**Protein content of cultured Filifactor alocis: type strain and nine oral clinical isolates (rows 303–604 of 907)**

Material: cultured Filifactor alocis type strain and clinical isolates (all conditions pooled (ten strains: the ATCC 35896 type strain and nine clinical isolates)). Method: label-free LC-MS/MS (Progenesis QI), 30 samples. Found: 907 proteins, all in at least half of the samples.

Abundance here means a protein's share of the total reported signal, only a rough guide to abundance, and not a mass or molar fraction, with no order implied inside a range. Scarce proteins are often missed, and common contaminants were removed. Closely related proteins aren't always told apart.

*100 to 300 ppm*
* ADW16130.1 – hypothetical protein HMPREF0389_01684
* EFE27590.1 – ribosomal protein L31
* EFE27592.1 – ABC transporter, ATP-binding protein
* EFE27596.2 – transglycosylase
* EFE27607.1 – tyrosine--tRNA ligase
* EFE27643.1 – efflux transporter, RND family, MFP subunit
* EFE27663.1 – phosphoglycerate mutase 1 family
* EFE27674.1 – alcohol dehydrogenase, iron-dependent
* EFE27705.1 – EDD domain protein, DegV family
* EFE27707.1 – methionine adenosyltransferase
* EFE27738.1 – chaperone protein HtpG
* EFE27772.1 – hypothetical protein HMPREF0389_01403
* EFE27773.2 – ribonuclease R
* EFE27779.1 – hypothetical protein HMPREF0389_01410
* EFE27808.1 – hypothetical protein HMPREF0389_01439
* EFE27810.1 – glucitol operon activator protein (GutM)
* EFE27815.1 – HDIG domain protein
* EFE27827.1 – serine--tRNA ligase
* EFE27848.1 – preprotein translocase, YajC subunit
* EFE27916.2 – hypothetical protein HMPREF0389_01168
* EFE27925.1 – hypothetical protein HMPREF0389_01177
* EFE27944.1 – chromosomal replication initiator protein DnaA
* EFE28001.2 – tetratricopeptide repeat protein
* EFE28100.1 – ribosomal protein L28
* EFE28118.1 – valine--tRNA ligase
* EFE28136.1 – aminopeptidase I zinc metalloprotease (M18)
* EFE28153.1 – PIN domain protein
* EFE28169.1 – histidine triad domain protein
* EFE28199.2 – 4-hydroxy-3-methylbut-2-en-1-yl diphosphate synthase
* EFE28354.2 – alanine--tRNA ligase
* EFE28364.1 – endopeptidase La
* EFE28391.1 – UDP-N-acetylmuramoyl-L-alanine--D-glutamate ligase
* EFE28444.2 – peptidyl-prolyl cis-trans isomerase, cyclophilin-type
* EFE28453.1 – phosphoglucosamine mutase
* EFE28462.1 – YqeY-like protein
* EFE28493.1 – hypothetical protein HMPREF0389_00408
* EFE28506.2 – bacterial type II secretion system domain protein F
* EFE28521.1 – peptide chain release factor 1
* EFE28523.1 – ribulose-phosphate 3-epimerase
* EFE28551.1 – metallo-beta-lactamase domain protein
* EFE28552.1 – D-tyrosyl-tRNA(Tyr) deacylase
* EFE28554.1 – adenine phosphoribosyltransferase
* EFE28558.1 – glutamate--ammonia ligase, catalytic domain protein
* EFE28566.1 – RNA-binding protein, YhbY family
* EFE28568.1 – polysaccharide deacetylase
* EFE28575.1 – hypothetical protein HMPREF0389_00492
* EFE28603.1 – dinuclear metal center protein, YbgI family
* EFE28615.1 – D-ala D-ala ligase N-terminal domain protein
* EFE28618.1 – carbamate kinase
* EFE28644.1 – general stress protein 13
* EFE28648.1 – triose-phosphate isomerase
* EFE28671.1 – putative endoribonuclease L-PSP
* EFE28674.1 – pur operon repressor PurR
* EFE28773.2 – PhoH family protein
* EFE28774.1 – tRNA nucleotidyltransferase
* EFE28782.1 – TRAP transporter, 4TM/12TM fusion protein
* EFE28810.1 – putative glycerol-3-phosphate dehydrogenase
* EFE28814.2 – serine O-acetyltransferase
* EFE28831.1 – translation initiation factor IF-3
* EFE28905.1 – preprotein translocase, SecY subunit
* EFE28934.1 – transcription termination/antitermination factor NusG
* EFE28936.1 – pyridoxal 5'-phosphate synthase, synthase subunit Pdx1
* EFE29018.1 – phosphate acetyltransferase
* EFE29032.1 – metallo-beta-lactamase domain protein
* EFE29041.2 – hypothetical protein HMPREF0389_00963
* EFE29073.1 – glycine--tRNA ligase
* EFE29088.1 – pyrimidine-nucleoside phosphorylase
* EFE29115.1 – hypothetical protein HMPREF0389_01037
* EFE29152.1 – hypothetical protein HMPREF0389_01075
* EFE29186.2 – hypothetical protein HMPREF0389_01111
* EFE29190.1 – thymidylate synthase
* EFE29194.1 – hypothetical protein HMPREF0389_01119
* EFE29199.1 – Transketolase, pyridine binding domain protein
* WP_041250851.1 – hypothetical protein
* WP_083799676.1 – hemolysin

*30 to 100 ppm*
* ADW16133.1 – pyruvate synthase
* ADW16135.1 – copper-exporting ATPase
* ADW16140.1 – DHHA1 domain protein
* ADW16159.1 – ABC transporter, ATP-binding protein
* ADW16183.1 – ribosomal protein L33
* ADW16187.1 – polysaccharide pyruvyl transferase CsaB
* EFE27579.1 – competence/damage-inducible domain protein CinA
* EFE27589.1 – UDP-N-acetylglucosamine 2-epimerase
* EFE27593.1 – transcriptional regulator, GntR family
* EFE27595.1 – transglycosylase SLT domain protein
* EFE27606.2 – hypothetical protein HMPREF0389_01524
* EFE27613.1 – transcription termination factor Rho
* EFE27629.1 – hypothetical protein HMPREF0389_01547
* EFE27637.1 – hypothetical protein HMPREF0389_01556
* EFE27644.1 – ABC transporter, ATP-binding protein
* EFE27645.1 – efflux ABC transporter, permease protein
* EFE27647.1 – copper amine oxidase domain protein
* EFE27675.1 – RelA/SpoT domain protein
* EFE27680.1 – MaoC-like protein
* EFE27682.2 – poly(R)-hydroxyalkanoic acid synthase, class III, PhaC subunit
* EFE27686.2 – formate--tetrahydrofolate ligase
* EFE27706.2 – hypothetical protein HMPREF0389_01625
* EFE27715.1 – radical SAM domain protein
* EFE27736.1 – hypothetical protein HMPREF0389_01367
* EFE27741.1 – isoleucine--tRNA ligase
* EFE27754.1 – magnesium transporter
* EFE27756.1 – FeoA domain protein
* EFE27793.1 – LPXTG-motif cell wall anchor domain protein
* EFE27820.1 – ABC transporter, ATP-binding protein
* EFE27822.1 – efflux ABC transporter, permease protein
* EFE27823.1 – cytochrome C biogenesis protein transmembrane region
* EFE27829.1 – trypsin
* EFE27834.1 – hypothetical protein HMPREF0389_01465
* EFE27864.1 – ATP synthase F1, delta subunit
* EFE27866.1 – ATP synthase F1, gamma subunit
* EFE27868.1 – ATP synthase F1, epsilon subunit
* EFE27875.1 – amino acid permease
* EFE27889.1 – hypothetical protein HMPREF0389_01141
* EFE27892.1 – putative rRNA methylase
* EFE27907.2 – hypothetical protein HMPREF0389_01159
* EFE27910.2 – hypothetical protein HMPREF0389_01162
* EFE27921.2 – tetrahydrofolate dehydrogenase/cyclohydrolase, NAD(P)-binding domain protein
* EFE27926.1 – RNA polymerase sigma-70 factor, sigma-B/F/G subfamily
* EFE27928.1 – STAS domain protein
* EFE27934.1 – S4 domain protein YaaA
* EFE27943.2 – DNA polymerase III, beta subunit
* EFE27949.2 – pyridine nucleotide-disulfide oxidoreductase
* EFE27964.1 – CobQ/CobB/MinD/ParA nucleotide binding domain protein
* EFE27968.1 – potassium transporter peripheral membrane component
* EFE27970.1 – putative phosphonate metabolism protein PhnM
* EFE28000.2 – hypothetical protein HMPREF0389_01252
* EFE28004.1 – PPIC-type PPIASE domain protein
* EFE28005.1 – hypothetical protein HMPREF0389_01257
* EFE28008.1 – hypothetical protein HMPREF0389_01260
* EFE28013.1 – putative potassium/sodium efflux P-type ATPase, fungal-type
* EFE28062.1 – hypothetical protein HMPREF0389_01315
* EFE28068.2 – hypothetical protein HMPREF0389_01321
* EFE28070.1 – hypothetical protein HMPREF0389_01323
* EFE28076.2 – hypothetical protein HMPREF0389_01329
* EFE28077.2 – hypothetical protein HMPREF0389_01330
* EFE28084.1 – hypothetical protein HMPREF0389_01337
* EFE28096.1 – hypothetical protein HMPREF0389_00008
* EFE28113.1 – GTP-binding protein LepA
* EFE28124.1 – sugar-binding domain protein
* EFE28133.1 – GTP-binding protein YchF
* EFE28141.1 – ABC transporter, substrate-binding protein
* EFE28148.1 – TIGR00255 family protein
* EFE28149.1 – guanylate kinase
* EFE28150.1 – phosphopantothenoylcysteine decarboxylase/phosphopantothenate--cysteine ligase
* EFE28151.2 – hypothetical protein HMPREF0389_00064
* EFE28152.1 – hypoxanthine phosphoribosyltransferase
* EFE28154.1 – isochorismatase family protein
* EFE28162.2 – UDP-N-acetylglucosamine 1-carboxyvinyltransferase
* EFE28174.1 – sodium/glutamate symporter
* EFE28176.1 – heat-inducible transcription repressor HrcA
* EFE28177.1 – co-chaperone GrpE
* EFE28179.1 – chaperone protein DnaJ
* EFE28181.1 – repressor LexA
* EFE28201.1 – signal peptidase I
* EFE28202.1 – phosphoribulokinase/uridine kinase family protein
* EFE28212.1 – Xaa-His dipeptidase
* EFE28215.1 – DNA topoisomerase I
* EFE28230.1 – pantothenate kinase
* EFE28239.1 – hypothetical protein HMPREF0389_00153
* EFE28274.1 – divergent AAA domain protein
* EFE28307.1 – putative TIGR01619 family protein
* EFE28368.1 – Na/Pi-cotransporter II-like protein
* EFE28377.1 – RbsD/FucU transport family protein
* EFE28388.1 – putative stage V sporulation protein D
* EFE28389.1 – UDP-N-acetylmuramoyl-tripeptide--D-alanyl-D-alanine ligase
* EFE28399.1 – transcriptional regulator NrdR
* EFE28409.1 – hypothetical protein HMPREF0389_00324
* EFE28412.1 – ribosomal protein L7Ae
* EFE28451.1 – TIGR00159 family protein
* EFE28452.1 – hypothetical protein HMPREF0389_00367
* EFE28468.1 – response regulator receiver domain protein
* EFE28472.1 – pyruvate kinase
* EFE28482.1 – hypothetical protein HMPREF0389_00397
* EFE28509.2 – hypothetical protein HMPREF0389_00424
* EFE28526.1 – serine/threonine phosphatase stp
* EFE28544.1 – glutamate-5-semialdehyde dehydrogenase
* EFE28549.1 – alanine racemase domain protein
* EFE28564.1 – aspartyl/glutamyl-tRNA(Asn/Gln) amidotransferase, C subunit
* EFE28567.1 – Obg family GTPase CgtA
* EFE28580.1 – phosphoribosylformylglycinamidine cyclo-ligase
* EFE28585.2 – transcriptional regulator, Sir2 family
* EFE28587.1 – peptidase, U32 family
* EFE28595.1 – exodeoxyribonuclease VII, small subunit
* EFE28601.1 – ribonuclease HI
* EFE28613.1 – tRNA(Ile)-lysidine synthetase
* EFE28619.1 – leucine--tRNA ligase
* EFE28629.1 – phenylalanine--tRNA ligase, beta subunit
* EFE28630.1 – phenylalanine--tRNA ligase, alpha subunit
* EFE28632.1 – flavodoxin
* EFE28635.1 – cell division topological specificity factor MinE
* EFE28637.1 – septum site-determining protein MinC
* EFE28653.2 – DNA mismatch repair domain protein
* EFE28654.1 – DNA mismatch repair protein MutS
* EFE28655.1 – tRNA-i(6)A37 thiotransferase enzyme MiaB
* EFE28660.1 – UDP-N-acetylglucosamine diphosphorylase/glucosamine-1-phosphate N-acetyltransferase
* EFE28662.2 – hypothetical protein HMPREF0389_00579
* EFE28665.1 – S4 domain protein
* EFE28668.1 – PSP1 C-terminal domain protein
* EFE28675.1 – UDP-N-acetylmuramate--L-alanine ligase
* EFE28678.1 – hypothetical protein HMPREF0389_00595
* EFE28679.1 – UDP-N-acetylmuramoyl-L-alanyl-D-glutamate--2,6-diaminopimelate ligase
* EFE28689.1 – DNA-directed DNA polymerase
* EFE28691.1 – thioredoxin-disulfide reductase
* EFE28756.1 – alcohol dehydrogenase, iron-dependent
* EFE28759.1 – hypothetical protein HMPREF0389_00679
* EFE28762.1 – HTH domain protein
* EFE28776.1 – putative methionine gamma-lyase
* EFE28781.2 – large conductance mechanosensitive channel protein
* EFE28789.1 – fatty acid/phospholipid synthesis protein PlsX
* EFE28800.1 – polyamine ABC transporter, ATP-binding protein
* EFE28802.1 – hypothetical protein HMPREF0389_00722
* EFE28813.1 – ribosome biogenesis GTPase Der
* EFE28819.1 – hypothetical protein HMPREF0389_00739
* EFE28832.1 – acetyltransferase, GNAT family
* EFE28833.1 – Acyltransferase
* EFE28842.1 – threonine synthase
* EFE28851.2 – Xaa-His dipeptidase
* EFE28868.1 – amidohydrolase family protein
* EFE28869.1 – aspartate carbamoyltransferase
* EFE28884.1 – ABC transporter, ATP-binding protein
* EFE28892.1 – hypothetical protein HMPREF0389_00814
* EFE28894.1 – signal recognition particle protein
* EFE28903.1 – methionine aminopeptidase, type I
* EFE28954.1 – TM2 domain protein
* EFE28965.1 – hypothetical protein HMPREF0389_00887
* EFE28972.1 – ABC transporter, substrate-binding protein
* EFE28992.1 – B3/4 domain protein
* EFE29001.1 – 1-deoxy-D-xylulose 5-phosphate reductoisomerase
* EFE29003.2 – 1-deoxy-D-xylulose-5-phosphate synthase
* EFE29034.1 – LemA family protein
* EFE29051.1 – flavodoxin
* EFE29063.2 – histidine--tRNA ligase
* EFE29074.1 – dipeptidase
* EFE29080.1 – methionyl-tRNA formyltransferase
* EFE29081.1 – peptide deformylase
* EFE29085.1 – purine nucleoside phosphorylase I, inosine and guanosine-specific
* EFE29091.1 – ABC transporter, ATP-binding protein
* EFE29102.1 – hypothetical protein HMPREF0389_01024
* EFE29107.1 – hypothetical protein HMPREF0389_01029
* EFE29110.1 – hypothetical protein HMPREF0389_01032
* EFE29146.1 – pyridoxal phosphate enzyme, YggS family
* EFE29150.1 – RNA methyltransferase, TrmH family, group 3
* EFE29157.1 – antioxidant, AhpC/TSA family
* EFE29171.2 – HIRAN domain protein
* EFE29198.1 – Transketolase, thiamine diphosphate binding domain protein
* WP_041250734.1 – hypothetical protein
* WP_041250748.1 – hypothetical protein
* WP_041250771.1 – acyl carrier protein
* WP_041250880.1 – hypothetical protein
* WP_041250913.1 – dUTP diphosphatase
* WP_041251018.1 – DUF134 domain-containing protein
* WP_083799664.1 – DUF1049 domain-containing protein
* WP_083799668.1 – DUF1307 domain-containing protein
* WP_083799674.1 – hypothetical protein
* WP_083799683.1 – hypothetical protein
* WP_083799694.1 – Ldh family oxidoreductase

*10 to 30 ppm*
* EFE27561.1 – replicative DNA helicase
* EFE27582.2 – hypothetical protein HMPREF0389_01655
* EFE27626.1 – signal recognition particle-docking protein FtsY
* EFE27630.1 – hypothetical protein HMPREF0389_01548
* EFE27667.1 – DNA replication protein DnaC
* EFE27726.2 – transcriptional regulator, GntR family
* EFE27733.1 – sortase family protein
* EFE27757.1 – ferrous iron transport protein B
* EFE27814.1 – putative glycoprotease GCP
* EFE27830.1 – magnesium transporter
* EFE27851.1 – tRNA-guanine transglycosylase
* EFE27873.1 – hypothetical protein HMPREF0389_01505
* EFE27941.1 – putative CoA-substrate-specific enzyme activase
* EFE27952.1 – hypothetical protein HMPREF0389_01204
* EFE28003.1 – comEA protein
* EFE28015.1 – HTH domain protein
* EFE28043.1 – putative ATP synthase, subunit C
* EFE28050.1 – V-type ATPase, D subunit
* EFE28156.1 – ABC transporter, ATP-binding protein
* EFE28159.1 – VanW-like protein
* EFE28183.1 – DEAD/DEAH box helicase
* EFE28384.1 – peptidase M16 inactive domain protein
* EFE28414.1 – ribosome-binding factor A
* EFE28437.1 – hydrolase, TatD family
* EFE28456.1 – ACT domain protein
* EFE28483.1 – ACT domain protein
* EFE28496.1 – hypothetical protein HMPREF0389_00411
* EFE28591.1 – DNA repair protein RecN
* EFE28621.2 – monogalactosyldiacylglycerol synthase, C-terminal domain protein
* EFE28752.1 – hypothetical protein HMPREF0389_00672
* EFE28761.1 – hypothetical protein HMPREF0389_00681
* EFE28771.1 – ribosome biogenesis GTPase Era
* EFE28777.1 – putative flagellar protein FliS
* EFE28785.1 – hypothetical protein HMPREF0389_00705
* EFE28792.1 – RmuC domain protein
* EFE28836.1 – SIS domain protein
* EFE28849.1 – hypothetical protein HMPREF0389_00771
* EFE28867.1 – orotidine 5'-phosphate decarboxylase
* EFE29019.1 – NAD+ synthase
* EFE29037.1 – NADH oxidase
* EFE29097.1 – hypothetical protein HMPREF0389_01019
* EFE29112.2 – hypothetical protein HMPREF0389_01034
* EFE29113.1 – hypothetical protein HMPREF0389_01035
* EFE29184.1 – FeS assembly ATPase SufC
* WP_041250831.1 – copper amine oxidase N-terminal domain-containing protein
* WP_049770185.1 – hypothetical protein